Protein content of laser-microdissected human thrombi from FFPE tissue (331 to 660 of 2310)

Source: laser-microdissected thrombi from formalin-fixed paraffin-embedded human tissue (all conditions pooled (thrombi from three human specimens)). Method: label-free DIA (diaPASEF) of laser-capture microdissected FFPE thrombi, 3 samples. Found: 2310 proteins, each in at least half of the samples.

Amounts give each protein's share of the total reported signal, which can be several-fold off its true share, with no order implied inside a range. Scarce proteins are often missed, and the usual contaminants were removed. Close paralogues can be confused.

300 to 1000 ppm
{"Symbol": "A0A5C2FTJ7", "Protein name": "IGL c288_light_IGKV3-15_IGKJ1"}
{"Symbol": "A0A5C2GKM5", "Protein name": "IG c32_light_IGKV3-20_IGKJ5"}
{"Symbol": "A1BG", "Protein name": "Alpha-1B-glycoprotein"}
{"Symbol": "ADH1A", "Protein name": "Alcohol dehydrogenase 1A"}
{"Symbol": "AGER", "Protein name": "Advanced glycosylation end product-specific receptor"}
{"Symbol": "ALDH1A1", "Protein name": "Aldehyde dehydrogenase 1A1"}
{"Symbol": "AMBP", "Protein name": "Protein AMBP"}
{"Symbol": "ANXA6", "Protein name": "Annexin A6"}
{"Symbol": "ARPC1B", "Protein name": "Actin-related protein 2/3 complex subunit 1B"}
{"Symbol": "BLMH", "Protein name": "Bleomycin hydrolase"}
{"Symbol": "BLVRA", "Protein name": "Biliverdin reductase A"}
{"Symbol": "BPI", "Protein name": "Bactericidal permeability-increasing protein"}
{"Symbol": "CAPG", "Protein name": "Macrophage-capping protein"}
{"Symbol": "CAPZB", "Protein name": "F-actin-capping protein subunit beta"}
{"Symbol": "CCT3", "Protein name": "T-complex protein 1 subunit gamma"}
{"Symbol": "CD177", "Protein name": "CD177 antigen"}
{"Symbol": "COX4I1", "Protein name": "Cytochrome c oxidase subunit 4 isoform 1, mitochondrial"}
{"Symbol": "CPS1", "Protein name": "Carbamoyl-phosphate synthase [ammonia], mitochondrial"}
{"Symbol": "CSTB", "Protein name": "Cystatin-B"}
{"Symbol": "GLO1", "Protein name": "Lactoylglutathione lyase"}
{"Symbol": "GOT1", "Protein name": "Aspartate aminotransferase, cytoplasmic"}
{"Symbol": "GP9", "Protein name": "Platelet glycoprotein IX"}
{"Symbol": "HNRNPD", "Protein name": "Heterogeneous nuclear ribonucleoprotein D0"}
{"Symbol": "IDH1", "Protein name": "Isocitrate dehydrogenase [NADP] cytoplasmic"}
{"Symbol": "ITIH2", "Protein name": "Inter-alpha-trypsin inhibitor heavy chain H2"}
{"Symbol": "LMAN2", "Protein name": "Vesicular integral-membrane protein VIP36"}
{"Symbol": "MVP", "Protein name": "Major vault protein"}
{"Symbol": "NAMPT", "Protein name": "Nicotinamide phosphoribosyltransferase"}
{"Symbol": "PCMT1", "Protein name": "Protein-L-isoaspartate(D-aspartate) O-methyltransferase"}
{"Symbol": "PDIA6", "Protein name": "Protein disulfide-isomerase A6"}
{"Symbol": "PGRMC1", "Protein name": "Membrane-associated progesterone receptor component 1"}
{"Symbol": "PLEC", "Protein name": "Plectin"}
{"Symbol": "PRDX3", "Protein name": "Thioredoxin-dependent peroxide reductase, mitochondrial"}
{"Symbol": "PRDX5", "Protein name": "Peroxiredoxin-5, mitochondrial"}
{"Symbol": "PROS1", "Protein name": "Vitamin K-dependent protein S"}
{"Symbol": "PSMA4", "Protein name": "Proteasome subunit alpha type-4"}
{"Symbol": "PSMB1", "Protein name": "Proteasome subunit beta type-1"}
{"Symbol": "RNH1", "Protein name": "Ribonuclease inhibitor"}
{"Symbol": "RPL23A", "Protein name": "Large ribosomal subunit protein uL23"}
{"Symbol": "RPS20", "Protein name": "Small ribosomal subunit protein uS10"}
{"Symbol": "SERPINB1", "Protein name": "Leukocyte elastase inhibitor"}
{"Symbol": "SPTAN1", "Protein name": "Spectrin alpha chain, non-erythrocytic 1"}
{"Symbol": "TGM2", "Protein name": "Protein-glutamine gamma-glutamyltransferase 2"}
{"Symbol": "TPM1", "Protein name": "Tropomyosin 1 (Alpha), isoform CRA_a"}
{"Symbol": "TPP1", "Protein name": "Tripeptidyl-peptidase 1"}
{"Symbol": "TUBB1", "Protein name": "Tubulin beta-1 chain"}
{"Symbol": "TXNDC5", "Protein name": "Thioredoxin domain-containing protein 5"}
{"Symbol": "UROD", "Protein name": "Uroporphyrinogen decarboxylase"}

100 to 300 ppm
{"Gene": "A0A5C2FTT8", "Protein": "IGL c122_light_IGKV3-15_IGKJ2"}
{"Gene": "A0A5C2FWU5", "Protein": "IGL c1134_light_IGKV3-15_IGKJ2"}
{"Gene": "A0A5C2FXA4", "Protein": "IGL c1611_light_IGKV3-11_IGKJ5"}
{"Gene": "A0A5C2FYB1", "Protein": "IGL c1156_light_IGKV3-20_IGKJ2"}
{"Gene": "A0A5C2FZE8", "Protein": "IGL c1536_light_IGLV1-51_IGLJ2"}
{"Gene": "A0A5C2G2H9", "Protein": "IGL c2252_light_IGKV2D-29_IGKJ2"}
{"Gene": "A0A5C2G478", "Protein": "IGL c1103_light_IGKV3-20_IGKJ4"}
{"Gene": "A0A5C2GC07", "Protein": "IGH + IGL c188_light_IGKV3-11_IGKJ2"}
{"Gene": "A0A5C2GGF5", "Protein": "IGL c499_light_IGKV1-5_IGKJ2"}
{"Gene": "A0A5C2GI06", "Protein": "IG c15_light_IGKV3-20_IGKJ1"}
{"Gene": "A0A5C2GUY4", "Protein": "IG c1345_light_IGKV1-5_IGKJ1"}
{"Gene": "ABCB6", "Protein": "ATP-binding cassette sub-family B member 6"}
{"Gene": "ABHD14B", "Protein": "Putative protein-lysine deacylase ABHD14B"}
{"Gene": "ACAA2", "Protein": "3-ketoacyl-CoA thiolase, mitochondrial"}
{"Gene": "ACADVL", "Protein": "Very long-chain specific acyl-CoA dehydrogenase, mitochondrial"}
{"Gene": "ACLY", "Protein": "ATP-citrate synthase"}
{"Gene": "ACO2", "Protein": "Aconitate hydratase, mitochondrial"}
{"Gene": "ACTR1A", "Protein": "Alpha-centractin"}
{"Gene": "ADD2", "Protein": "Beta-adducin"}
{"Gene": "ADH5", "Protein": "Alcohol dehydrogenase class-3"}
{"Gene": "ADK", "Protein": "Adenosine kinase"}
{"Gene": "AGXT", "Protein": "Alanine--glyoxylate aminotransferase"}
{"Gene": "AHCY", "Protein": "Adenosylhomocysteinase"}
{"Gene": "AHNAK", "Protein": "Neuroblast differentiation-associated protein AHNAK"}
{"Gene": "AHSP", "Protein": "Alpha-hemoglobin-stabilizing protein"}
{"Gene": "AK2", "Protein": "Adenylate kinase 2, mitochondrial"}
{"Gene": "AKR1C3", "Protein": "Aldo-keto reductase family 1 member C3"}
{"Gene": "ALDH9A1", "Protein": "4-trimethylaminobutyraldehyde dehydrogenase"}
{"Gene": "ALYREF", "Protein": "THO complex subunit 4"}
{"Gene": "AMPD2", "Protein": "AMP deaminase 2"}
{"Gene": "ANXA11", "Protein": "Annexin A11"}
{"Gene": "ANXA4", "Protein": "Annexin A4"}
{"Gene": "AOC3", "Protein": "Amine oxidase [copper-containing] 3"}
{"Gene": "ARF3/ARF1", "Protein": "ADP-ribosylation factor 3"}
{"Gene": "ARF4", "Protein": "ADP-ribosylation factor 4"}
{"Gene": "ARG1", "Protein": "Arginase-1"}
{"Gene": "ARHGDIA", "Protein": "Rho GDP-dissociation inhibitor 1"}
{"Gene": "ARL6IP5", "Protein": "PRA1 family protein 3"}
{"Gene": "ARPC2", "Protein": "Actin-related protein 2/3 complex subunit 2"}
{"Gene": "ARPC5", "Protein": "Actin-related protein 2/3 complex subunit 5"}
{"Gene": "ASAH1", "Protein": "Acid ceramidase"}
{"Gene": "ATIC", "Protein": "Bifunctional purine biosynthesis protein ATIC"}
{"Gene": "ATP1A1", "Protein": "Sodium/potassium-transporting ATPase subunit alpha-1"}
{"Gene": "ATP2A3", "Protein": "Sarcoplasmic/endoplasmic reticulum calcium ATPase 3"}
{"Gene": "ATP5F1C", "Protein": "ATP synthase F(1) complex subunit gamma, mitochondrial"}
{"Gene": "ATP5PB", "Protein": "ATP synthase peripheral stalk subunit b, mitochondrial"}
{"Gene": "ATP6V0D1", "Protein": "V-type proton ATPase subunit d 1"}
{"Gene": "ATP6V1A", "Protein": "V-type proton ATPase catalytic subunit A"}
{"Gene": "B2RCM3", "Protein": "cDNA, FLJ96158, highly similar to Homo sapiens calpain 2, (m/II) large subunit (CAPN2), mRNA"}
{"Gene": "BANF1", "Protein": "Barrier-to-autointegration factor"}
{"Gene": "BCAP31", "Protein": "B-cell receptor-associated protein 31"}
{"Gene": "BHMT", "Protein": "Betaine--homocysteine S-methyltransferase 1"}
{"Gene": "C1S", "Protein": "Complement C1s subcomponent"}
{"Gene": "CALD1", "Protein": "Caldesmon"}
{"Gene": "CAPN2", "Protein": "Calpain-2 catalytic subunit"}
{"Gene": "CAPS", "Protein": "Calcyphosin"}
{"Gene": "CAPZA2", "Protein": "F-actin-capping protein subunit alpha-2"}
{"Gene": "CAST", "Protein": "Calpastatin"}
{"Gene": "CAV2", "Protein": "Caveolin-2"}
{"Gene": "CAVIN2", "Protein": "Caveolae-associated protein 2"}
{"Gene": "CCS", "Protein": "Copper chaperone for superoxide dismutase"}
{"Gene": "CCT2", "Protein": "T-complex protein 1 subunit beta"}
{"Gene": "CCT4", "Protein": "T-complex protein 1 subunit delta"}
{"Gene": "CCT6A", "Protein": "T-complex protein 1 subunit zeta"}
{"Gene": "CCT6B", "Protein": "T-complex protein 1 subunit zeta-2"}
{"Gene": "CCT7", "Protein": "T-complex protein 1 subunit eta"}
{"Gene": "CD44", "Protein": "CD44 antigen"}
{"Gene": "CD55", "Protein": "Complement decay-accelerating factor"}
{"Gene": "CD59", "Protein": "CD59 glycoprotein"}
{"Gene": "CD9", "Protein": "CD9 antigen"}
{"Gene": "CDC42", "Protein": "Cell division control protein 42 homolog"}
{"Gene": "CEACAM6", "Protein": "Cell adhesion molecule CEACAM6"}
{"Gene": "CEACAM8", "Protein": "Cell adhesion molecule CEACAM8"}
{"Gene": "CFHR1", "Protein": "Complement factor H-related protein 1"}
{"Gene": "CLIC4", "Protein": "Chloride intracellular channel protein 4"}
{"Gene": "CLINT1", "Protein": "Clathrin interactor 1"}
{"Gene": "CLTA", "Protein": "Clathrin light chain A"}
{"Gene": "CMPK1", "Protein": "UMP-CMP kinase"}
{"Gene": "CNDP2", "Protein": "Cytosolic non-specific dipeptidase"}
{"Gene": "CNN1", "Protein": "Calponin-1"}
{"Gene": "COL18A1", "Protein": "Collagen alpha-1(XVIII) chain"}
{"Gene": "COL1A2", "Protein": "Collagen alpha-2(I) chain"}
{"Gene": "CORO1C", "Protein": "Coronin-1C"}
{"Gene": "COX5A", "Protein": "Cytochrome c oxidase subunit 5A, mitochondrial"}
{"Gene": "COX5B", "Protein": "Cytochrome c oxidase subunit 5B, mitochondrial"}
{"Gene": "COX6C", "Protein": "Cytochrome c oxidase subunit 6C"}
{"Gene": "CPNE3", "Protein": "Copine-3"}
{"Gene": "CRKL", "Protein": "Crk-like protein"}
{"Gene": "CS", "Protein": "Citrate synthase, mitochondrial"}
{"Gene": "DDI2", "Protein": "Protein DDI1 homolog 2"}
{"Gene": "DDOST", "Protein": "Dolichyl-diphosphooligosaccharide--protein glycosyltransferase 48 kDa subunit"}
{"Gene": "DDX17", "Protein": "Probable ATP-dependent RNA helicase DDX17"}
{"Gene": "DES", "Protein": "Desmin"}
{"Gene": "DLST", "Protein": "Dihydrolipoyllysine-residue succinyltransferase component of 2-oxoglutarate dehydrogenase complex, mitochondrial"}
{"Gene": "DNM1L", "Protein": "Dynamin-1-like protein"}
{"Gene": "DNM2", "Protein": "Dynamin-2"}
{"Gene": "DPP3", "Protein": "Dipeptidyl peptidase 3"}
{"Gene": "EEF1D", "Protein": "Elongation factor 1-delta"}
{"Gene": "EEF1G", "Protein": "Elongation factor 1-gamma"}
{"Gene": "EHD3", "Protein": "EH domain-containing protein 3"}
{"Gene": "EIF4A1", "Protein": "Eukaryotic initiation factor 4A-I"}
{"Gene": "EIF4H", "Protein": "Eukaryotic translation initiation factor 4H"}
{"Gene": "EMILIN1", "Protein": "EMILIN-1"}
{"Gene": "ENDOD1", "Protein": "Endonuclease domain-containing 1 protein"}
{"Gene": "ETFB", "Protein": "Electron transfer flavoprotein subunit beta"}
{"Gene": "F2", "Protein": "Prothrombin"}
{"Gene": "FABP1", "Protein": "Fatty acid-binding protein, liver"}
{"Gene": "FAH", "Protein": "Fumarylacetoacetase"}
{"Gene": "FASN", "Protein": "Fatty acid synthase"}
{"Gene": "FBP1", "Protein": "Fructose-1,6-bisphosphatase 1"}
{"Gene": "FGG", "Protein": "Fibrinogen gamma chain, isoform CRA_a"}
{"Gene": "FH", "Protein": "Fumarate hydratase, mitochondrial"}
{"Gene": "FLOT1", "Protein": "Flotillin-1"}
{"Gene": "FLOT2", "Protein": "Flotillin-2"}
{"Gene": "G6PD", "Protein": "Glucose-6-phosphate 1-dehydrogenase"}
{"Gene": "GCLC", "Protein": "Glutamate--cysteine ligase catalytic subunit"}
{"Gene": "GET3", "Protein": "ATPase GET3"}
{"Gene": "GFUS", "Protein": "GDP-L-fucose synthase"}
{"Gene": "GLRX", "Protein": "Glutaredoxin-1"}
{"Gene": "GLUD1", "Protein": "Glutamate dehydrogenase 1, mitochondrial"}
{"Gene": "GNAI2", "Protein": "Guanine nucleotide-binding protein G(i) subunit alpha-2"}
{"Gene": "GOT2", "Protein": "Aspartate aminotransferase, mitochondrial"}
{"Gene": "GPD1", "Protein": "Glycerol-3-phosphate dehydrogenase [NAD(+)], cytoplasmic"}
{"Gene": "GPX1", "Protein": "Glutathione peroxidase 1"}
{"Gene": "GRB2", "Protein": "Growth factor receptor-bound protein 2"}
{"Gene": "GSS", "Protein": "Glutathione synthetase"}
{"Gene": "H1-10", "Protein": "Histone H1.10"}
{"Gene": "HADHA", "Protein": "Trifunctional enzyme subunit alpha, mitochondrial"}
{"Gene": "HADHB", "Protein": "Trifunctional enzyme subunit beta, mitochondrial"}
{"Gene": "HEL-S-273", "Protein": "Epididymis secretory protein Li 273"}
{"Gene": "HK1", "Protein": "Hexokinase-1"}
{"Gene": "HLA-C", "Protein": "HLA class I histocompatibility antigen, C alpha chain"}
{"Gene": "HMBS", "Protein": "Porphobilinogen deaminase"}
{"Gene": "HMGB2", "Protein": "High mobility group protein B2"}
{"Gene": "HNRNPA3", "Protein": "Heterogeneous nuclear ribonucleoprotein A3"}
{"Gene": "HNRNPC", "Protein": "Heterogeneous nuclear ribonucleoproteins C1/C2"}
{"Gene": "HNRNPH3", "Protein": "Heterogeneous nuclear ribonucleoprotein H3"}
{"Gene": "HNRNPL", "Protein": "Heterogeneous nuclear ribonucleoprotein L"}
{"Gene": "HPCAL1", "Protein": "Hippocalcin-like protein 1"}
{"Gene": "HRG", "Protein": "Histidine-rich glycoprotein"}
{"Gene": "HSD17B4", "Protein": "Peroxisomal multifunctional enzyme type 2"}
{"Gene": "HSPA9", "Protein": "Stress-70 protein, mitochondrial"}
{"Gene": "IGHA2", "Protein": "Immunoglobulin heavy constant alpha 2"}
{"Gene": "IGKV1D-13/IGKV1-13", "Protein": "Immunoglobulin kappa variable 1D-13"}
{"Gene": "IGKV3D-15", "Protein": "Immunoglobulin kappa variable 3D-15"}
{"Gene": "IGLC7", "Protein": "Immunoglobulin lambda constant 7"}
{"Gene": "IGLV3-25/IGLV3-27", "Protein": "Immunoglobulin lambda variable 3-25"}
{"Gene": "IGLV8-61", "Protein": "Immunoglobulin lambda variable 8-61"}
{"Gene": "IQGAP1", "Protein": "Ras GTPase-activating-like protein IQGAP1"}
{"Gene": "ITGB1", "Protein": "Integrin beta-1"}
{"Gene": "ITGB2", "Protein": "Integrin beta-2"}
{"Gene": "ITIH3", "Protein": "Inter-alpha-trypsin inhibitor heavy chain H3"}
{"Gene": "LAMP1", "Protein": "Lysosome-associated membrane glycoprotein 1"}
{"Gene": "LAMP2", "Protein": "Lysosome-associated membrane glycoprotein 2"}
{"Gene": "LASP1", "Protein": "LIM and SH3 domain protein 1"}
{"Gene": "LCN2", "Protein": "Neutrophil gelatinase-associated lipocalin"}
{"Gene": "LGALS3BP", "Protein": "Galectin-3-binding protein"}
{"Gene": "LMNB1", "Protein": "Lamin-B1"}
{"Gene": "LMNB2", "Protein": "Lamin-B2"}
{"Gene": "LPA", "Protein": "Apolipoprotein(a)"}
{"Gene": "LTA4H", "Protein": "Leukotriene A-4 hydrolase"}
{"Gene": "LYN", "Protein": "Tyrosine-protein kinase Lyn"}
{"Gene": "MAOA", "Protein": "Amine oxidase [flavin-containing] A"}
{"Gene": "MAPK1", "Protein": "Mitogen-activated protein kinase 1"}
{"Gene": "MAPRE1", "Protein": "Microtubule-associated protein RP/EB family member 1"}
{"Gene": "MB", "Protein": "Myoglobin"}
{"Gene": "MDH2", "Protein": "Malate dehydrogenase, mitochondrial"}
{"Gene": "MGST1", "Protein": "Microsomal glutathione S-transferase 1"}
{"Gene": "MMP8", "Protein": "Neutrophil collagenase"}
{"Gene": "MMRN1", "Protein": "Multimerin-1"}
{"Gene": "MT-CO2", "Protein": "Cytochrome c oxidase subunit 2"}
{"Gene": "MYH11", "Protein": "Myosin-11"}
{"Gene": "NANS", "Protein": "N-acetylneuraminate-9-phosphate synthase"}
{"Gene": "NAP1L1", "Protein": "Nucleosome assembly protein 1-like 1"}
{"Gene": "NAPRT", "Protein": "Nicotinate phosphoribosyltransferase"}
{"Gene": "NCL", "Protein": "Nucleolin"}
{"Gene": "NIBAN2", "Protein": "Protein Niban 2"}
{"Gene": "NME2", "Protein": "Nucleoside diphosphate kinase B"}
{"Gene": "NONO", "Protein": "Non-POU domain-containing octamer-binding protein"}
{"Gene": "NPM1", "Protein": "Nucleophosmin"}
{"Gene": "NUTF2", "Protein": "Nuclear transport factor 2"}
{"Gene": "OLA1", "Protein": "Obg-like ATPase 1"}
{"Gene": "OXSR1", "Protein": "Serine/threonine-protein kinase OSR1"}
{"Gene": "PABPC1", "Protein": "Polyadenylate-binding protein 1"}
{"Gene": "PAFAH1B1", "Protein": "Platelet-activating factor acetylhydrolase IB subunit beta"}
{"Gene": "PAFAH1B3", "Protein": "Platelet-activating factor acetylhydrolase IB subunit alpha1"}
{"Gene": "PCBP2", "Protein": "Poly(rC)-binding protein 2"}
{"Gene": "PCYOX1", "Protein": "Prenylcysteine oxidase 1"}
{"Gene": "PDCD6", "Protein": "Programmed cell death protein 6"}
{"Gene": "PDIA4", "Protein": "Protein disulfide-isomerase A4"}
{"Gene": "PF4", "Protein": "Platelet factor 4"}
{"Gene": "PFKL", "Protein": "ATP-dependent 6-phosphofructokinase, liver type"}
{"Gene": "PGAM1", "Protein": "Phosphoglycerate mutase 1"}
{"Gene": "PIGR", "Protein": "Polymeric immunoglobulin receptor"}
{"Gene": "PLA2G2A", "Protein": "Phospholipase A2, membrane associated"}
{"Gene": "PPA1", "Protein": "Inorganic pyrophosphatase"}
{"Gene": "PPIB", "Protein": "Peptidyl-prolyl cis-trans isomerase B"}
{"Gene": "PPP2CB", "Protein": "Serine/threonine-protein phosphatase 2A catalytic subunit beta isoform"}
{"Gene": "PRKCSH", "Protein": "Glucosidase 2 subunit beta"}
{"Gene": "PRPSAP2", "Protein": "Phosphoribosyl pyrophosphate synthase-associated protein 2"}
{"Gene": "PSMA1", "Protein": "Proteasome subunit alpha type-1"}
{"Gene": "PSMA5", "Protein": "Proteasome subunit alpha type-5"}
{"Gene": "PSMB2", "Protein": "Proteasome subunit beta type-2"}
{"Gene": "PSMB8", "Protein": "Proteasome subunit beta type-8"}
{"Gene": "PSMC2", "Protein": "26S proteasome regulatory subunit 7"}
{"Gene": "PSMC5", "Protein": "26S proteasome regulatory subunit 8"}
{"Gene": "PSMD6", "Protein": "26S proteasome non-ATPase regulatory subunit 6"}
{"Gene": "PSMD9", "Protein": "26S proteasome non-ATPase regulatory subunit 9"}
{"Gene": "RAB10", "Protein": "Ras-related protein Rab-10"}
{"Gene": "RAB1A", "Protein": "Ras-related protein Rab-1A"}
{"Gene": "RAB1C/RAB1B", "Protein": "Putative Ras-related protein Rab-1C"}
{"Gene": "RAB27B", "Protein": "Ras-related protein Rab-27B"}
{"Gene": "RAB6A", "Protein": "Ras-related protein Rab-6A"}
{"Gene": "RALBP1", "Protein": "RalA-binding protein 1"}
{"Gene": "RBP4", "Protein": "Retinol-binding protein 4"}
{"Gene": "RECQL", "Protein": "ATP-dependent DNA helicase Q1"}
{"Gene": "RETN", "Protein": "Resistin"}
{"Gene": "RNASE3", "Protein": "Eosinophil cationic protein"}
{"Gene": "RPIA", "Protein": "Ribose-5-phosphate isomerase"}
{"Gene": "RPL10", "Protein": "Large ribosomal subunit protein uL16"}
{"Gene": "RPL10A", "Protein": "Large ribosomal subunit protein uL1"}
{"Gene": "RPL13", "Protein": "Large ribosomal subunit protein eL13"}
{"Gene": "RPL15", "Protein": "Large ribosomal subunit protein eL15"}
{"Gene": "RPL18", "Protein": "Large ribosomal subunit protein eL18"}
{"Gene": "RPL23", "Protein": "Large ribosomal subunit protein uL14"}
{"Gene": "RPL27A", "Protein": "Large ribosomal subunit protein uL15"}
{"Gene": "RPL31", "Protein": "Large ribosomal subunit protein eL31"}
{"Gene": "RPL35", "Protein": "Large ribosomal subunit protein uL29"}
{"Gene": "RPL4", "Protein": "Large ribosomal subunit protein uL4"}
{"Gene": "RPL7", "Protein": "Large ribosomal subunit protein uL30"}
{"Gene": "RPL8", "Protein": "Large ribosomal subunit protein uL2"}
{"Gene": "RPLP2", "Protein": "Large ribosomal subunit protein P2"}
{"Gene": "RPN1", "Protein": "Dolichyl-diphosphooligosaccharide--protein glycosyltransferase subunit 1"}
{"Gene": "RPS11", "Protein": "Small ribosomal subunit protein uS17"}
{"Gene": "RPS12", "Protein": "Small ribosomal subunit protein eS12"}
{"Gene": "RPS13", "Protein": "Small ribosomal subunit protein uS15"}
{"Gene": "RPS16", "Protein": "Small ribosomal subunit protein uS9"}
{"Gene": "RPS18", "Protein": "Small ribosomal subunit protein uS13"}
{"Gene": "RPS23", "Protein": "Small ribosomal subunit protein uS12"}
{"Gene": "RPS25", "Protein": "Small ribosomal subunit protein eS25"}
{"Gene": "RPS26/RPS26P11", "Protein": "Small ribosomal subunit protein eS26"}
{"Gene": "RPS3", "Protein": "Small ribosomal subunit protein uS3"}
{"Gene": "RPS4X", "Protein": "Small ribosomal subunit protein eS4, X isoform"}
{"Gene": "RPS6", "Protein": "Small ribosomal subunit protein eS6"}
{"Gene": "RPS6KA3", "Protein": "Ribosomal protein S6 kinase alpha-3"}
{"Gene": "RPS7", "Protein": "Small ribosomal subunit protein eS7"}
{"Gene": "RPSA", "Protein": "Small ribosomal subunit protein uS2"}
{"Gene": "RTN3", "Protein": "Reticulon-3"}
{"Gene": "RTN4", "Protein": "Reticulon-4"}
{"Gene": "SERPINF1", "Protein": "Pigment epithelium-derived factor"}
{"Gene": "SERPINF2", "Protein": "Alpha-2-antiplasmin"}
{"Gene": "SFPQ", "Protein": "Splicing factor, proline- and glutamine-rich"}
{"Gene": "SH3BGRL", "Protein": "Adapter SH3BGRL"}
{"Gene": "SKP1", "Protein": "S-phase kinase-associated protein 1"}
{"Gene": "SPARC", "Protein": "SPARC"}
{"Gene": "SPTBN1", "Protein": "Spectrin beta chain, non-erythrocytic 1"}
{"Gene": "SRGN", "Protein": "Serglycin"}
{"Gene": "SRSF2", "Protein": "Serine/arginine-rich splicing factor 2"}
{"Gene": "SRSF6", "Protein": "Serine/arginine-rich splicing factor 6"}
{"Gene": "SRSF7", "Protein": "Serine/arginine-rich splicing factor 7"}
{"Gene": "ST13", "Protein": "Hsc70-interacting protein"}
{"Gene": "STMN1", "Protein": "Stathmin"}
{"Gene": "TMED10", "Protein": "Transmembrane emp24 domain-containing protein 10"}
{"Gene": "TMEM109", "Protein": "Voltage-gated monoatomic cation channel TMEM109"}
{"Gene": "TMEM43", "Protein": "Transmembrane protein 43"}
{"Gene": "TPM2", "Protein": "Tropomyosin beta chain"}
{"Gene": "TST", "Protein": "Thiosulfate sulfurtransferase"}
{"Gene": "TUBA8", "Protein": "Tubulin alpha-8 chain"}
{"Gene": "TUFM", "Protein": "Elongation factor Tu, mitochondrial"}
{"Gene": "TXNL1", "Protein": "Thioredoxin-like protein 1"}
{"Gene": "UBA1", "Protein": "Ubiquitin-like modifier-activating enzyme 1"}
{"Gene": "UBE2N", "Protein": "Ubiquitin-conjugating enzyme E2 N"}
{"Gene": "UBE2V1", "Protein": "Ubiquitin-conjugating enzyme E2 variant 1"}
{"Gene": "UBXN1", "Protein": "UBX domain-containing protein 1"}
{"Gene": "UGDH", "Protein": "UDP-glucose 6-dehydrogenase"}
{"Gene": "UGP2", "Protein": "UTP--glucose-1-phosphate uridylyltransferase"}
{"Gene": "USP14", "Protein": "Ubiquitin carboxyl-terminal hydrolase 14"}
{"Gene": "USP5", "Protein": "Ubiquitin carboxyl-terminal hydrolase 5"}
{"Gene": "VASP", "Protein": "Vasodilator-stimulated phosphoprotein"}
{"Gene": "VAT1", "Protein": "Synaptic vesicle membrane protein VAT-1 homolog"}
{"Gene": "XRCC5", "Protein": "X-ray repair cross-complementing protein 5"}
{"Gene": "ZYX", "Protein": "Zyxin"}